Homo sapiens FAM114A2 Protein FAM114A2 (entries 1 to 223 of 670)

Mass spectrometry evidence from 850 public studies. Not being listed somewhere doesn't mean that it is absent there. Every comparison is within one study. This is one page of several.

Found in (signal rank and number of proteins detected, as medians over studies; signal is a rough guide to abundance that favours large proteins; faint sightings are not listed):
  CD34+ bone marrow cells — rank 360 of 4100 (1 study)
  PANC-1 and stellate cell co-culture — rank 340 of 2000 (1 study)
  JJN-3 cells — rank 780 of 8400 (1 study)
  HCT-15 cells — rank 720 of 5900 (2 studies, 490 to 960)
  oocytes — rank 420 of 1900 (1 study)
  RC-K8 cells — rank 890 of 7800 (1 study)
  testis — rank 660 of 3900 (2 studies, 220 to 1100)
  foreskin fibroblasts — rank 920 of 7200 (1 study)
  fibroblasts (Homo sapiens with human cytomegalovirus) — rank 980 of 6600 (1 study)
  blood — rank 570 of 2000 (2 studies, 370 to 760)
  red blood cells — rank 360 of 800 (4 studies, 340 to 420)
  NALM-6 cells — rank 1200 of 8100 (1 study)
  Ewing sarcoma cells — rank 1100 of 7300 (1 study)
  anterior lens capsule — rank 1000 of 5500 (1 study)
  reticulocytes — rank 480 of 1200 (1 study)
  HepaRG cells — rank 700 of 2400 (1 study)
  urothelial cells — rank 1300 of 7500 (1 study)
  HEK293 Flp-In cells — rank 1400 of 8400 (1 study)
  blood platelets — rank 910 of 3700 (2 studies, 690 to 1100)
  kidney tubular epithelial cells — rank 1400 of 9200 (1 study)
  urothelial cells (Homo sapiens with BK polyomavirus) — rank 1300 of 7500 (1 study)
  HFFF-TERT fibroblasts — rank 1300 of 6900 (2 studies, 1200 to 1300)
  bone marrow reticulocytes — rank 640 of 1700 (1 study)
  fibroblasts (Homo sapiens with Murine respirovirus) — rank 1300 of 7300 (1 study)
  NCI-H929 cells — rank 1500 of 8500 (1 study)
  iPSC-derived neuronal cells — rank 1400 of 7600 (1 study)
  germinal vesicle oocytes — rank 1200 of 6000 (1 study)
  synovial membrane — rank 1400 of 7000 (1 study)
  HFFF-TERT fibroblasts (Homo sapiens with Vaccinia virus) — rank 1400 of 6900 (2 studies, 1300 to 1400)
  NLF cells — rank 980 of 3600 (1 study)
  infected red blood cells (Plasmodium falciparum with Homo sapiens) — rank 720 of 1900 (1 study)
  1BR3-hTERT cells — rank 1400 of 7400 (1 study)
  LM2 cells — rank 1400 of 7400 (1 study)
  K029A cells — rank 1400 of 6600 (1 study)
  articular chondrocytes — rank 1500 of 7200 (1 study)
  blood serum — rank 620 of 1300 (1 study)
  leukocytes — rank 510 of 880 (1 study)
  GSC456 glioblastoma stem cells — rank 1500 of 7000 (1 study)
  renal proximal tubular epithelial cells (Homo sapiens with BK polyomavirus) — rank 1500 of 7500 (1 study)
  renal proximal tubular epithelial cells — rank 1500 of 7500 (1 study)
  bone marrow mesenchymal stem cells — rank 1500 of 7100 (1 study)
  lymphoblastoid cells — rank 1100 of 3600 (2 studies, 870 to 1300)
  TT cells — rank 1600 of 8100 (1 study)
  mammary xenograft tumor (Homo sapiens with Mus musculus) — rank 1600 of 8100 (1 study)
  placenta barrier model — rank 1500 of 7000 (1 study)
  OCI-Ly1 cells — rank 1600 of 7900 (1 study)
  MEL202 R625G-DEG cells — rank 1600 of 7900 (1 study)
  SNU-C5 cells (Homo sapiens with Escherichia coli) — rank 1700 of 9100 (1 study)
  osteoblasts — rank 1500 of 7100 (1 study)
  iPSC-derived retinal pigment epithelium — rank 1600 of 7600 (1 study)
  SK-MEL-28 cells — rank 1900 of 11000 (1 study)
  2-cell embryo — rank 1500 of 6100 (1 study)
  lymphoma cell lines — rank 1800 of 9100 (1 study)
  Burkitt lymphoma tumor — rank 1300 of 4900 (1 study)
  iPSC-derived astrocytes (Homo sapiens with JC polyomavirus) — rank 1700 of 7600 (1 study)
  hTERT RPE-1 cells — rank 1600 of 7100 (3 studies, 1200 to 2600)
  Flp-In 293 cells — rank 1700 of 7700 (1 study)
  MCF7 and T47D cells — rank 1700 of 7400 (1 study)
  OVCAR-8 cells — rank 1500 of 6000 (3 studies, 210 to 2500)
  cardiac fibroblasts — rank 1200 of 3900 (1 study)
  1321N1 cells — rank 2000 of 11000 (1 study)
  MRC-5 cells (Homo sapiens with Simian adenovirus Y25 with Severe acute respiratory syndrome coronavirus 2) — rank 1500 of 5900 (1 study)
  pancreatic cancer cell lines — rank 1200 of 3500 (1 study)
  COR-L24 cells — rank 1900 of 8500 (1 study)
  peripheral blood mononuclear cells — rank 1600 of 6100 (4 studies, 830 to 3400)
  RERF-LC-KJ cells — rank 1200 of 3300 (1 study)
  AML blasts — rank 1600 of 5800 (2 studies, 500 to 2700)
  KM12L4a cells — rank 1600 of 5600 (1 study)
  mesangial cells — rank 1700 of 6800 (1 study)
  prostate tumor orthograft (Homo sapiens with Mus musculus) — rank 1200 of 3000 (1 study)
  bone marrow plasma cells — rank 1300 of 3900 (1 study)
  pleura — rank 1600 of 5500 (1 study)
  SKM-1 cells — rank 1600 of 6000 (1 study)
  ARPE-19 cells — rank 1900 of 8300 (1 study)
  SNU-C5 cells — rank 1900 of 8000 (1 study)
  HFFF2 cells (Homo sapiens with Human betaherpesvirus 5) — rank 1800 of 6800 (1 study)
  T-ALL cells — rank 1500 of 4800 (2 studies, 1400 to 1600)
  HFFF-TERT fibroblasts (Homo sapiens with Human betaherpesvirus 5) — rank 1800 of 7000 (2 studies, 1500 to 2200)
  pancreas — rank 1700 of 6200 (3 studies, 1500 to 3400)
  embryoid bodies — rank 1900 of 7200 (1 study)
  melanoma — rank 1900 of 7400 (2 studies, 1800 to 2000)
  D283 Med cells — rank 2100 of 9600 (1 study)
  bone marrow stromal stem cells — rank 1300 of 3700 (1 study)
  HFFF2 cells — rank 1800 of 6700 (1 study)
  A-498 cells — rank 1900 of 7400 (1 study)
  neural progenitor cells — rank 1900 of 7300 (3 studies, 1700 to 3900)
  BJ fibroblasts — rank 1100 of 2500 (1 study)
  valve interstitial cells — rank 2000 of 7600 (1 study)
  left atrium — rank 1600 of 5300 (1 study)
  BEAS-2B cells — rank 1600 of 5100 (2 studies, 1400 to 1800)
  SK-BR-3 cells — rank 1700 of 5700 (2 studies)
  CD34+ hematopoietic stem/progenitor cells — rank 1900 of 7000 (1 study)
  prostate cancer organoids — rank 1900 of 7100 (1 study)
  giant cell tumor of bone cells — rank 1900 of 7000 (1 study)
  right atrium — rank 1700 of 5200 (2 studies, 1600 to 1800)
  LP-1 cells — rank 2100 of 8100 (1 study)
  pericytes (Homo sapiens with Human immunodeficiency virus 1 with Severe acute respiratory syndrome coronavirus 2) — rank 1900 of 6500 (1 study)
  WM239A cells — rank 2000 of 7200 (1 study)
  pericytes (Homo sapiens with Severe acute respiratory syndrome coronavirus 2) — rank 1900 of 6500 (1 study)
  UM-UC-3 cells — rank 1500 of 4100 (2 studies, 1300 to 1700)
  dermal microvascular endothelial cells — rank 1900 of 6700 (2 studies, 1400 to 2400)
  heart left ventricle — rank 1900 of 6800 (2 studies, 1500 to 2400)
  LPS141 cells — rank 1900 of 6600 (1 study)
  A549 cells (Homo sapiens with Simian adenovirus Y25 with Severe acute respiratory syndrome coronavirus 2) — rank 1900 of 6400 (1 study)
  NBL-S cells — rank 1500 of 3900 (1 study)
  HaCaT cells (Homo sapiens with Human alphaherpesvirus 1) — rank 1800 of 5800 (1 study)
  bone marrow mesenchymal stromal cells — rank 1800 of 5800 (1 study)
  RKO cells — rank 1900 of 6500 (6 studies, 1000 to 2800)
  SK-OV-3 cells — rank 1500 of 3900 (2 studies, 820 to 2200)
  leukemic stem/progenitor cells — rank 2100 of 7800 (1 study)
  metastatic pancreatic ductal adenocarcinoma tumor — rank 2000 of 7000 (1 study)
  iPSC-derived neural cells — rank 2200 of 8300 (1 study)
  memory T cells — rank 1800 of 5500 (1 study)
  sperm — rank 1500 of 4000 (7 studies, 810 to 1700)
  hematopoietic stem cells — rank 1400 of 3500 (1 study)
  osteosarcoma cells — rank 2100 of 7100 (1 study)
  mesenchymal stem cells — rank 1900 of 6300 (3 studies, 850 to 2300)
  Tig120 fibroblasts — rank 1400 of 3500 (1 study)
  PLB-985 cells — rank 1900 of 5900 (1 study)
  KMS-34 cells — rank 1700 of 4700 (1 study)
  MM.1S cells — rank 1900 of 5600 (8 studies, middle half 1600 to 2300)
  RPMI-8226 cells — rank 2000 of 6200 (2 studies, 1200 to 2800)
  coronary artery smooth muscle cells — rank 1500 of 3800 (1 study)
  cultured breast cell line — rank 2100 of 6900 (1 study)
  differentiated neural progenitor cells — rank 1900 of 5900 (1 study)
  SIG-M5 cells — rank 1900 of 5800 (1 study)
  OPM-2 cells — rank 2300 of 8100 (1 study)
  NCI-H1568 cells — rank 2100 of 7200 (1 study)
  colorectal tumor — rank 2300 of 8000 (2 studies, 1900 to 2700)
  peripheral blood leukocytes — rank 1600 of 4100 (1 study)
  neutrophils — rank 1400 of 3100 (4 studies, 780 to 1900)
  HEL92.1.7 cells — rank 1900 of 5800 (1 study)
  SK-MEL-147 cells — rank 2300 of 8000 (1 study)
  left ventricle myocardium — rank 1300 of 2700 (1 study)
  HFFF-TERT fibroblasts (Homo sapiens with human cytomegalovirus) — rank 1900 of 5800 (1 study)
  Jurkat cells — rank 2100 of 6500 (15 studies, middle half 1600 to 2500)
  MRC-5 cells — rank 1800 of 4700 (2 studies, 1500 to 2000)
  lentoid bodies — rank 2400 of 8700 (1 study)
  PANC-1 cells — rank 2100 of 6600 (5 studies, 180 to 2700)
  endothelial colony forming cells — rank 2400 of 8300 (1 study)
  imBMEP-A cells — rank 1500 of 3500 (1 study)
  OCI-AML2 cells — rank 1900 of 5200 (2 studies, 1800 to 2000)
  RS4;11 cells — rank 2000 of 5800 (1 study)
  midbrain organoids — rank 2100 of 6300 (1 study)
  OCI-AML5 cells — rank 2000 of 5900 (1 study)
  KM12 cells — rank 1700 of 4300 (1 study)
  naive T cells — rank 1900 of 5400 (1 study)
  AsPC-1 cells — rank 1900 of 5300 (2 studies, 1800 to 2100)
  SD-1 cells — rank 2000 of 5700 (1 study)
  T47D cells — rank 1700 of 4300 (8 studies, middle half 1500 to 2000)
  H1299 cells — rank 2300 of 7300 (3 studies, 2300 to 2800)
  THP-1 macrophages (Homo sapiens with Vaccinia virus) — rank 2300 of 7200 (1 study)
  LNCaP AI cells — rank 2200 of 6700 (1 study)
  intestinal organoid monolayers (Homo sapiens with microbial community) — rank 2100 of 6300 (1 study)
  BT-549 cells — rank 2200 of 7000 (3 studies, 2200 to 2800)
  bone marrow leukemic blasts — rank 1300 of 2200 (1 study)
  SGBS preadipocytes — rank 1400 of 2600 (1 study)
  EOL-1 cells — rank 2100 of 5900 (1 study)
  platelets — rank 1600 of 3500 (4 studies, 1400 to 2400)
  alveolar type 2 epithelial cells — rank 1400 of 2600 (1 study)
  trophoblast stem cells — rank 2000 of 5200 (2 studies, 1600 to 2400)
  A549-hACE2 cells (Homo sapiens with Severe acute respiratory syndrome coronavirus 2) — rank 2200 of 6700 (1 study)
  A549-hACE2 cells — rank 2200 of 6700 (1 study)
  ME-1 cells — rank 2100 of 5800 (1 study)
  Mono-Mac-6 cells — rank 2100 of 6000 (1 study)
  PL-21 cells — rank 2100 of 5700 (1 study)
  skin-derived mast cells — rank 1800 of 4100 (1 study)
  synovial fibroblasts — rank 2100 of 6000 (1 study)
  OCI-AML3 cells — rank 2200 of 6000 (1 study)
  AMO-1 cells — rank 2000 of 5300 (1 study)
  MFM223 and MDA-MB-231 cells — rank 2300 of 6900 (1 study)
  pluripotent stem cell-derived neurons — rank 1800 of 4100 (1 study)
  U2OS cells — rank 2300 of 6500 (14 studies, middle half 2000 to 2500)
  MCF10A cells — rank 2400 of 7200 (5 studies, 1900 to 3400)
  Merkel cell carcinoma xenograft tumor (Homo sapiens with Mus musculus) — rank 2900 of 11000 (1 study)
  chronic lymphocytic leukemia cells — rank 1700 of 3600 (2 studies, 1200 to 2200)
  U-87 MG cells — rank 2400 of 7400 (3 studies, 1900 to 3200)
  dermal lymphatic endothelial cells — rank 1900 of 4600 (1 study)
  MV4-11 cells — rank 2300 of 6700 (5 studies, 1900 to 3300)
  glioblastoma cells — rank 2300 of 6800 (4 studies, 1800 to 3700)
  right ventricle myocardium — rank 1500 of 2600 (1 study)
  MM6 cells — rank 2200 of 5900 (1 study)
  MOLM-13 cells — rank 2500 of 7600 (2 studies, 1900 to 3100)
  kidney organoids — rank 1900 of 4200 (1 study)
  A549 cells (Homo sapiens with Severe acute respiratory syndrome coronavirus 2) — rank 2200 of 6000 (2 studies, 2100 to 2400)
  SK-MEL-2 cells — rank 2300 of 6600 (1 study)
  pancreatic tumor — rank 2600 of 8200 (2 studies, 2400 to 2800)
  iPSC-derived astrocytes — rank 2400 of 6900 (3 studies, 2300 to 3100)
  mobilized peripheral blood CD34+ cells — rank 2600 of 8300 (1 study)
  pericytes — rank 2300 of 6500 (1 study)
  endothelial cells — rank 1900 of 4300 (1 study)
  A549-ACE2 cells — rank 2200 of 5700 (2 studies, 2100 to 2400)
  soleus muscle — rank 2000 of 4700 (2 studies, 1300 to 2700)
  N/TERT keratinocytes — rank 2000 of 4700 (1 study)
  HBEC3-KT cells — rank 2000 of 4600 (1 study)
  cultured adipocytes — rank 2300 of 6000 (1 study)
  carotid atherosclerotic plaque — rank 2000 of 4400 (1 study)
  QBI-293 cells — rank 2500 of 7000 (1 study)
  Panc 10.05 cells — rank 2200 of 5500 (1 study)
  coronary artery endothelial cells — rank 2000 of 4700 (3 studies, 1700 to 2900)
  HEK293T cells — rank 2300 of 5800 (35 studies, middle half 2100 to 2800)
  tumor — rank 2400 of 6200 (1 study)
  GAMG cells — rank 2500 of 7000 (2 studies, 2300 to 2700)
  luminal progenitor cells — rank 2300 of 5800 (1 study)
  adipocytes — rank 1700 of 3000 (1 study)
  left ventricle — rank 2200 of 5600 (4 studies, 1600 to 3100)
  LS1034 cells — rank 2700 of 7900 (1 study)
  double-positive cells — rank 2300 of 5800 (1 study)
  GP2d cells — rank 2400 of 6200 (1 study)
  ML-2 cells — rank 2300 of 5800 (1 study)
  LS180 cells — rank 3100 of 11000 (1 study)
  BLM cells — rank 2700 of 7700 (1 study)
  induced neurons — rank 2600 of 7600 (3 studies, 1500 to 3300)
  CD8+ T cells — rank 1600 of 2900 (1 study)
  QH cells — rank 1800 of 3500 (1 study)
  glioma stem cells — rank 2600 of 7000 (3 studies, 2000 to 3500)
  K562 cells — rank 2400 of 6200 (19 studies, middle half 1800 to 2800)
  LX-2 cells — rank 2600 of 7300 (2 studies, 2300 to 3000)
  SCaBER cells — rank 2200 of 5400 (1 study)
  skeletal muscle myotubes — rank 1800 of 3300 (1 study)
  MOLT-4 cells — rank 2300 of 5600 (2 studies, 1600 to 3000)
  U937 cells — rank 2300 of 5800 (5 studies, 1800 to 3000)
  A549-ACE2 cells (Homo sapiens with Severe acute respiratory syndrome coronavirus 2) — rank 2200 of 5200 (3 studies, 1900 to 2400)